Plasmodium falciparum Vacuolar protein sorting-associated protein 2, putative (PF3D7_0816200)

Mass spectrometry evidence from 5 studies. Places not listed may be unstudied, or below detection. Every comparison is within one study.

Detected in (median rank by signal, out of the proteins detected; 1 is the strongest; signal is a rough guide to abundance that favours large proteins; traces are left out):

  stage V gametocytes [no. 1000 of 2300 (1 study)]
  cultured cells [no. 1900 of 3900 (2 studies, 1600 to 2200)]
  cultured cells (Plasmodium falciparum with Homo sapiens) [no. 1600 of 2600 (1 study)]
  asexual blood stage (Plasmodium falciparum with Homo sapiens) [no. 2600 of 5900 (1 study)]
  gametocytes [no. 2300 of 4300 (1 study)]